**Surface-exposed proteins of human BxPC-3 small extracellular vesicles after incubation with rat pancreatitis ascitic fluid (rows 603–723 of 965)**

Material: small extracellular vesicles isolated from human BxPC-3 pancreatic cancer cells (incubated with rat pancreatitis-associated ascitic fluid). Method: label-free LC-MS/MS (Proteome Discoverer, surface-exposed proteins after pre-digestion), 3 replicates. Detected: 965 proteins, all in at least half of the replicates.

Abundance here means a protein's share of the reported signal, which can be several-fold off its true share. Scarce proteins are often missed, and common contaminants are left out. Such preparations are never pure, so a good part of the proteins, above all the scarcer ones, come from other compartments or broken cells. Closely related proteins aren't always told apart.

Plasma membrane calcium-transporting ATPase 1 (ATP2B1): 0.013%, usual location: cell membrane and basolateral cell membrane; Exportin-7 (XPO7): 0.013%, usual location: cytoplasm and nucleus; Albumin (ALB): 0.013%, usual location: secreted; Protein TFG (TFG): 0.013%, usual location: endoplasmic reticulum; Bifunctional phosphoribosylaminoimidazole carboxylase/phosphoribosylaminoimidazole succinocarboxamide synthetase (PAICS): 0.013%; Calpain-1 catalytic subunit (CAPN1): 0.013%, usual location: cytoplasm and cell membrane; Reticulon-4 (RTN4): 0.013%, usual location: endoplasmic reticulum and cell membrane; Small ribosomal subunit protein uS7 (RPS5): 0.013%, usual location: cytoplasm and nucleus; Peripheral plasma membrane protein CASK (CASK): 0.013%, usual location: nucleus and cytoplasm; Sushi repeat-containing protein SRPX2 (SRPX2): 0.012%, usual location: secreted and cytoplasm; Reduced folate transporter (SLC19A1): 0.012%, usual location: cell membrane and apical cell membrane; Ribose-phosphate pyrophosphokinase 2 (Prps2) from Rattus norvegicus: 0.012%; Guanine nucleotide-binding protein G(i) subunit alpha-3 (GNAI3): 0.012%, usual location: cytoplasm and cell membrane; Plasma membrane calcium-transporting ATPase 4 (ATP2B4): 0.012%, usual location: cell membrane and cell projection; N-acetylneuraminate-9-phosphate synthase (NANS): 0.012%; Splicing factor, proline- and glutamine-rich (SFPQ): 0.012%, usual location: nucleus and cytoplasm; Phenylalanine--tRNA ligase alpha subunit (FARSA): 0.012%, usual location: cytoplasm; Serine/threonine-protein phosphatase PP1-alpha catalytic subunit (Ppp1ca) from Rattus norvegicus: 0.012%, usual location: cytoplasm and nucleus; Tubulin--tyrosine ligase-like protein 12 (TTLL12): 0.012%, usual location: cytoplasm and midbody; Calcium and integrin-binding protein 1 (CIB1): 0.012%, usual location: membrane and cell membrane; Synaptosomal-associated protein 23 (SNAP23): 0.012%, usual location: cell membrane and synapse; NEDD8-conjugating enzyme Ubc12 (UBE2M): 0.012%; Anthrax toxin receptor 1 (ANTXR1): 0.012%, usual location: cell membrane and cell projection.
Growth factor receptor-bound protein 2 (Grb2) from Rattus norvegicus: 0.012%, usual location: nucleus and cytoplasm; T-kininogen 1 (Map1) from Rattus norvegicus: 0.012%, usual location: secreted and extracellular space; NADPH--cytochrome P450 reductase (Por) from Rattus norvegicus: 0.012%, usual location: endoplasmic reticulum; Ras-related protein Rab-5B (RAB5B): 0.012%, usual location: cell membrane and early endosome membrane; E3 ubiquitin-protein ligase NEDD4-like (NEDD4L): 0.012%, usual location: cytoplasm and Golgi; SUMO-activating enzyme subunit 2 (UBA2): 0.012%, usual location: cytoplasm and nucleus; Tyrosine-protein kinase Lyn (LYN): 0.012%, usual location: cell membrane and nucleus; F-actin-capping protein subunit beta (Capzb) from Rattus norvegicus: 0.012%, usual location: cytoplasm and cytoskeleton; Vacuolar protein sorting-associated protein 29 (VPS29): 0.012%, usual location: cytoplasm and membrane; ADP-ribosylation factor 6 (Arf6) from Rattus norvegicus: 0.012%, usual location: cytoplasm and cytosol; Transmembrane emp24 domain-containing protein 10 (TMED10): 0.012%, usual location: endoplasmic reticulum and Golgi; Myotrophin (MTPN): 0.012%, usual location: cytoplasm and nucleus; Large ribosomal subunit protein eL20 (RPL18A): 0.012%, usual location: cytoplasm; Probable ATP-dependent RNA helicase DDX17 (DDX17): 0.012%, usual location: nucleus and nucleolus; Serine/threonine-protein kinase 26 (STK26): 0.012%, usual location: cytoplasm and Golgi; Carboxypeptidase D (CPD): 0.012%, usual location: cell membrane; Splicing factor 3B subunit 3 (SF3B3): 0.011%, usual location: nucleus; Large ribosomal subunit protein uL22 (RPL17): 0.011%, usual location: cytoplasm; Importin subunit alpha-1 (KPNA2): 0.011%, usual location: cytoplasm and nucleus; Spectrin beta chain, non-erythrocytic 1 (SPTBN1): 0.011%, usual location: cytoplasm and cytoskeleton; Plastin-2 (LCP1): 0.011%, usual location: cytoplasm and cytoskeleton; Metal cation symporter ZIP14 (SLC39A14): 0.011%, usual location: cell membrane and apical cell membrane; Heterogeneous nuclear ribonucleoprotein Q (SYNCRIP): 0.011%, usual location: cytoplasm and microsome.
Integral membrane protein 2B (Itm2b) from Rattus norvegicus: 0.011%, usual location: Golgi and cell membrane; Ubiquitin-conjugating enzyme E2 variant 1 (UBE2V1): 0.011%, usual location: nucleus; Transcription intermediary factor 1-beta (TRIM28): 0.011%, usual location: nucleus; Histone deacetylase 2 (HDAC2): 0.011%, usual location: nucleus and cytoplasm; General vesicular transport factor p115 (USO1): 0.011%, usual location: cytoplasm and cytosol; RNA-binding protein with serine-rich domain 1 (RNPS1): 0.011%, usual location: nucleus and cytoplasm; Epithelial discoidin domain-containing receptor 1 (DDR1): 0.011%, usual location: cell membrane and secreted; Eukaryotic translation initiation factor 5 (EIF5): 0.011%, usual location: cytoplasm; rRNA 2'-O-methyltransferase fibrillarin (Fbl) from Rattus norvegicus: 0.011%, usual location: nucleus and nucleolus; Heterogeneous nuclear ribonucleoprotein F (HNRNPF): 0.011%, usual location: nucleus and nucleoplasm; GTP-binding protein Rheb (RHEB): 0.011%, usual location: endomembrane system and lysosome; Hepatocyte growth factor-regulated tyrosine kinase substrate (HGS): 0.011%, usual location: cytoplasm and early endosome membrane; Eukaryotic translation initiation factor 3 subunit H (EIF3H): 0.011%, usual location: cytoplasm; Kinesin-like protein KIF23 (KIF23): 0.011%, usual location: nucleus and cytoplasm; G-protein coupled receptor family C group 5 member B (GPRC5B): 0.011%, usual location: cell membrane and cytoplasmic vesicle membrane; Multivesicular body subunit 12A (MVB12A): 0.01%, usual location: cytoplasm and nucleus; Palmitoyltransferase ZDHHC20 (ZDHHC20): 0.01%, usual location: Golgi and cell membrane; Proton-coupled zinc antiporter SLC30A1 (SLC30A1): 0.01%, usual location: cell membrane and basolateral cell membrane; PDZ and LIM domain protein 1 (PDLIM1): 0.01%, usual location: cytoplasm and cytoskeleton; Sorting nexin-1 (SNX1): 0.01%, usual location: endosome membrane and Golgi; E3 ubiquitin-protein ligase CHIP (STUB1): 0.01%, usual location: cytoplasm and nucleus; Proteasome subunit alpha type-2 (Psma2) from Rattus norvegicus: 0.01%, usual location: cytoplasm and nucleus; CTP synthase 1 (CTPS1): 0.01%, usual location: cytoplasm and cytosol.
Secretory carrier-associated membrane protein 3 (SCAMP3): 0.01%, usual location: membrane; Ubiquitin-like modifier-activating enzyme 6 (UBA6): 0.01%; Proteasome subunit alpha type-5 (PSMA5): 0.01%, usual location: cytoplasm and nucleus; Adhesion G-protein coupled receptor G1 (ADGRG1): 0.0099%, usual location: cell membrane and secreted; Beta-hexosaminidase subunit alpha (HEXA): 0.0099%, usual location: lysosome; Golgi membrane protein 1 (GOLM1): 0.0099%, usual location: Golgi; Transmembrane 9 superfamily member 2 (Tm9sf2) from Rattus norvegicus: 0.0099%, usual location: endosome membrane and Golgi; Acylamino-acid-releasing enzyme (APEH): 0.0098%, usual location: cytoplasm; Crk-like protein (CRKL): 0.0097%; Trifunctional purine biosynthetic protein adenosine-3 (GART): 0.0097%; Proteasome activator complex subunit 3 (PSME3): 0.0096%, usual location: nucleus and cytoplasm; ERO1-like protein alpha (ERO1A): 0.0096%, usual location: endoplasmic reticulum and Golgi; Syntaxin-3 (Stx3) from Rattus norvegicus: 0.0096%, usual location: membrane; Acyl-protein thioesterase 2 (LYPLA2): 0.0095%, usual location: cytoplasm; Synaptic vesicle membrane protein VAT-1 homolog (VAT1): 0.0095%, usual location: cytoplasm and mitochondrion; Heterogeneous nuclear ribonucleoprotein H3 (HNRNPH3): 0.0095%, usual location: nucleus; Eukaryotic translation initiation factor 3 subunit I (EIF3I): 0.0093%, usual location: cytoplasm; Eukaryotic peptide chain release factor GTP-binding subunit ERF3A (GSPT1): 0.0093%; Tumor necrosis factor alpha-induced protein 3 (TNFAIP3): 0.0093%, usual location: cytoplasm and nucleus; Serine/arginine-rich splicing factor 6 (SRSF6): 0.0093%, usual location: nucleus; Apolipoprotein A-II (Apoa2) from Rattus norvegicus: 0.0093%, usual location: secreted; LIM and SH3 domain protein 1 (Lasp1) from Rattus norvegicus: 0.0093%, usual location: cytoplasm and cell cortex; 1-phosphatidylinositol 4,5-bisphosphate phosphodiesterase delta-3 (PLCD3): 0.0092%, usual location: membrane and cytoplasm.
Ubiquitin carboxyl-terminal hydrolase isozyme L3 (UCHL3): 0.0092%, usual location: cytoplasm; Large ribosomal subunit protein eL22 (RPL22): 0.0092%, usual location: cytoplasm; Gasdermin-A (GSDMA): 0.0092%, usual location: cytoplasm and perinuclear region; Protocadherin Fat 1 (FAT1): 0.0091%, usual location: cell membrane and nucleus; Guanine nucleotide-binding protein subunit alpha-11 (GNA11): 0.009%, usual location: cell membrane and cytoplasm; Syntenin-2 (SDCBP2): 0.009%, usual location: cytoplasm and nucleus; Histone H2A type 1-B/E (H2AC4): 0.0089%, usual location: nucleus and chromosome; Sodium- and chloride-dependent creatine transporter 1 (Slc6a8) from Rattus norvegicus: 0.0089%, usual location: cell membrane and apical cell membrane; Eukaryotic translation initiation factor 2 subunit 2 (EIF2S2): 0.0089%, usual location: cytoplasm and cytosol; Syntaxin-binding protein 2 (STXBP2): 0.0089%; Mitogen-activated protein kinase kinase kinase kinase 4 (MAP4K4): 0.0088%, usual location: cytoplasm; Vacuolar protein sorting-associated protein 4A (Vps4a) from Rattus norvegicus: 0.0088%, usual location: late endosome membrane and midbody; Protein scribble homolog (SCRIB): 0.0088%, usual location: cell membrane and cell junction; NHS-like protein 3 (NHSL3): 0.0087%; Histone deacetylase complex subunit SAP18 (SAP18): 0.0087%, usual location: nucleus and cytoplasm; Secretory carrier-associated membrane protein 1 (SCAMP1): 0.0086%, usual location: Golgi and recycling endosome membrane; FACT complex subunit SSRP1 (SSRP1): 0.0085%, usual location: nucleus and nucleolus; Diacylglycerol lipase-beta (DAGLB): 0.0085%, usual location: cell membrane; Ferritin heavy chain (FTH1): 0.0085%, usual location: cytoplasm and lysosome; Thrombospondin-1 (THBS1): 0.0084%, usual location: secreted and cell surface; Receptor-type tyrosine-protein phosphatase alpha (PTPRA): 0.0084%, usual location: cell membrane and cell junction; Activator of 90 kDa heat shock protein ATPase homolog 1 (AHSA1): 0.0083%, usual location: cytoplasm and cytosol; Transmembrane channel-like protein 6 (TMC6): 0.0083%, usual location: endoplasmic reticulum and Golgi.
Hsp90 co-chaperone Cdc37 (CDC37): 0.0083%, usual location: cytoplasm; Poliovirus receptor (PVR): 0.0083%, usual location: cell membrane and secreted; Pituitary tumor-transforming gene 1 protein-interacting protein (PTTG1IP): 0.0083%, usual location: membrane and cytoplasm; Ubiquitin carboxyl-terminal hydrolase 5 (USP5): 0.0083%, usual location: cytoplasm and stress granule; Serine protease inhibitor A3N (Serpina3n) from Rattus norvegicus: 0.0083%, usual location: secreted; S-formylglutathione hydrolase (ESD): 0.0082%, usual location: cytoplasm and cytoplasmic vesicle.